**Proteins of liver microsomes from weaned pigs on a control diet [1-443 of 1775]**

Liver was taken from weaned TOPIGS-40 hybrid piglets fed a standard corn and soybean starter diet for 30 days, perfused with cold saline, and fractionated to isolate microsomes. Microsomes are vesicles formed mainly from the endoplasmic reticulum when cells are homogenized, and they carry the membrane enzymes that metabolise drugs, toxins and lipids. These animals served as the untreated controls in a feeding trial testing aflatoxin B1, ochratoxin A and antioxidant-rich plant by-products.

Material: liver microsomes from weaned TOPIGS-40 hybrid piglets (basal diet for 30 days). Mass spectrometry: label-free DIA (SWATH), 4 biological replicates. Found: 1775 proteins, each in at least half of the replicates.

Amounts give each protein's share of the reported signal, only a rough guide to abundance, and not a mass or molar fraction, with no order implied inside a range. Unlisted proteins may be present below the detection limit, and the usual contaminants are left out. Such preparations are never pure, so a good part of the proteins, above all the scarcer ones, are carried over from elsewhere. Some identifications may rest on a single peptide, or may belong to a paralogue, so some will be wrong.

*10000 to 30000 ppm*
ADH1C
CYB5A
CYP2E1
EPHX1
GAPDH
HSD17B13
P4HB
PGRMC1

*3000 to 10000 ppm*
gene name	description
ACAA1	
ACAA2	
ACSL1	
ALB	
ALDH1A1	
ALDH1L1	
ALDOB	
ASGR1	
ASS1	
ATP5F1A	
ATP5F1B	
BHMT	
CALR	
CAT	
CES1	
COMT	
CPS1	
CYB5R3	
CYP2A19	
CYP2C33	
EEF1A1	
FASN	
FBP1	
FMO1	
FMO3	
GLUD1	
HSD17B6	
HSP90B1	
HSPA5	
HSPA8	
LOC100158003	Tubulin alpha chain
METTL7B	
PDIA3	
PDIA4	
PDIA6	
PEBP1	
PPIB	
RGN	
RPL27A	
RPL4	
RPLP2	
RPS26	
RPS28	
SLC27A5	
SOD1	
TUBB	
UGP2	

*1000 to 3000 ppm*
gene name	description
ACADM	
ACSL5	
ADH4	
AKIRIN2	
AKR1C1	
AKR1D1	
ALDH2	
ALDH3A2	
ALDH9A1	
ANXA6	
AP2M1	
APOC3	
ARG1	
ATP5F1D	
C3	
CALU	
CCT3	
CES3	
CLTC	
COX4I1	
CTSB	
CYP1A2	
CYP3A22	
DECR1	
DHRS4	
DHRS7	
DLST	
DPYS	
ECHS1	
EEF2	
EHHADH	
EIF3B	
EML6	
ENO1	
ERP29	
ERP44	
ETFA	
ETFB	
FABP1	
FGA	
FMO5	
FTL	
GANAB	
GLUL	
GSTO1	
HADH	
HADHA	
HADHB	
HMGCL	
HPD	
HSD11B1	
HSD17B11	
HSD17B12	
HSD17B2	
HSD3B	
HSDL2	
HSP90AA1	
HSPA6	
HSPB1	
HSPD1	
HSPE1	
HYOU1	
ILVBL	
LAP3	
LOC100302368	trypsin
LOC100513982	Retinol dehydrogenase 12-like
LOC100515741	UDP-glucuronosyltransferase
LOC100526118	Glutathione S-transferase
LOC100623255	glucuronosyltransferase
LOC100623504	UDP-glucuronosyltransferase
LOC100624891	UDP-glucuronosyltransferase
LOC106510200	glutathione transferase
LOC110255172	Bile acid-CoA:amino acid N-acyltransferase
LOC110260088	Eukaryotic translation initiation factor 3 subunit C
LOC110261008	17beta-estradiol 17-dehydrogenase
LSS	
MAOB	
MAT1A	
MDH1	
MDH2	
MTHFD1	
MTTP	
NSDHL	
OTC	
PARK7	
PCK2	
PDHB	
PGRMC2	
PLOD3	
PON3	
POR	
PPIA	
PRDX1	
PRDX4	
PRDX6	
PSMA1	
PSMA7	
PTGR1	
PYGL	
QDPR	
RACK1	
RARS2	
RPL10A	
RPL11	
RPL12	
RPL13	
RPL14	
RPL15	
RPL18	
RPL23	
RPL28	
RPL3	
RPL30	
RPL35	
RPL35A	
RPL36	
RPL7	
RPL7A	
RPL9	
RPLP0	
RPLP1	
RPS10	
RPS11	
RPS12	
RPS13	
RPS14	
RPS16	
RPS18	
RPS19	
RPS2	
RPS25	
RPS29	
RPS3	
RPS3A	
RPS4X	
RPS5	
RPS6	
RPS7	
RPS8	
RPS9	
RPSA	
RRBP1	
SEC14L3	
SEC23A	
SELENBP1	
SHMT1	
SLC25A4	
SLC37A4	
SND1	
SORD	
TF	
TKT	
TM7SF2	
TUBA4A	
TXNDC5	
UGT1A6	
VCP	

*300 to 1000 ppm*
symbol	description
A1CF	
ABCB11	
ACADSB	
ACAT1	
ACSL3	
ACSL6	
ACSM4	
ACSS2	
ACTBL2	
ACY1	
AGL	
AGXT2	
AK3	
AKR1A1	
ALDH6A1	
ALDH7A1	
ALDOA	
ANPEP	
ANXA2	
ANXA5	
AOX1	
AP1B1	
AP2A1	
AP2B1	
APOA1	
APOE	
ARL8B	
ASL	
ATIC	
ATP1A1	
ATP2A2	
ATP5F1C	
ATP5MF	
ATP5MG	
BCAP31	
BDH1	
BHMT2	
BSG	
C4A	
CANX	
CAPZA1	
CCT2	
CCT4	
CCT5	
CCT6A	
CCT7	
CCT8	
CD47	
CFL1	
CISD2	
CLTA	
CLTB	
CMBL	
CNPY2	
COPA	
COPB1	
COX7C	
CP	
CPT2	
CRYZ	
CTH	
CTSD	
CYP2C297	unspecific monooxygenase
CYP3A29	
CYP4A21	
CYP4V2	
CYP51A1	
CYP7B1	
DCXR	
DDOST	
DDT	
DHRS7B	
DLAT	
DLD	
DNAJA1	
ECI1	
EEF1D	
EIF3A	
EIF3L	
ENO3	
EPB41L4B	
FAH	
FARP1	
FARSA	
FARSB	
FDFT1	
FGB	
FKBP2	
FTCD	
GALM	
GAPDHS	
GATM	
GLO1	
GLYAT	
GNAI3	
GOT2	
GPD1	
GPI	
GRHPR	
GSTK1	
GSTZ1	
GULO	
HAAO	
HDLBP	
HGD	
HNRNPA2B1	
HNRNPK	
HNRNPU	
HP	
HPRT1	
HRG	
HSD17B10	
HSD17B4	
HSP90AB1	
HSPA9	
IDH1	
IDH2	
IDI1	
IGHMBP2	
IRF1	
IVD	
KATNAL2	
KRT18	
LDHB	
LGMN	
LMAN1	
LMAN2	
LOC100125542	Ig-like domain-containing protein
LOC100622246	Carbonyl reductase (NADPH)
LOC100624333	Acyltransferase
LOC100624788	UDP-glucuronosyltransferase
LOC100736962	Carboxylic ester hydrolase
LOC110259328	Phylloquinone omega-hydroxylase CYP4F2-like
LPGAT1	
LTC4S	
MANF	
MGST1	
MLEC	
MT-CO2	
MTARC2	
MTMR10	
MYDGF	
MYH9	
MYOD1	
NACA	
NADSYN1	
NAXD	
NIPSNAP1	
NME2	
NNT	
NUCB1	
OPA1	
ORM1	
PA2G4	
PABPC1	
PAH	
PBLD	
PC	
PCBP2	
PCCB	
PDCD6IP	
PDHA1	
PFN1	
PGK1	
PGM1	
PHGDH	
PLG	
PODN	
PON1	
PRDX2	
PRDX3	
PRDX5	
PROC	
PRXL2A	
PSAT1	
PSMA4	
PSMB1	
PSMB2	
PZP	
REEP6	
RETSAT	
RHOBTB3	
RPL13A	
RPL17	
RPL18A	
RPL19	
RPL23A	
RPL27	
RPL38	
RPL5	
RPL6	
RPL8	
RPN1	
RPN2	
RPS15A	
RPS17	
RPS20	
SAR1B	
SCARB2	
SDHA	
SDHB	
SEC14L2	
SEC31A	
SLC22A1	
SLC27A2	
SLC2A2	
SLCO1B3	
SORT1	
SQOR	
ST13	
STARD10	
STBD1	
SUCLG2	
TCP1	
TFR2	
TGM2	
TKFC	
TMED7	
TMED9	
TMOD3	
TPP2	
TRAP1	
TST	
TTLL3	
TUBA1A	
TUFM	
UGDH	
UGGT1	
UGT2B31	
UPB1	
VAT1	

The top of the list is dominated by endoplasmic reticulum proteins: cytochrome b5, progesterone receptor membrane component 1, cytochromes P450 (CYP2E1, CYP2A19), flavin monooxygenases, epoxide hydrolase and ER chaperones such as protein disulfide isomerases, GRP94, BiP and calreticulin. Mitochondrial enzymes (carbamoyl-phosphate synthetase 1, glutamate dehydrogenase, ATP synthase subunits) and cytosolic enzymes such as aldolase B and GAPDH also rank high, so the fraction is enriched for ER but not pure. Ribosomal proteins are consistent with rough ER membranes carried into the preparation.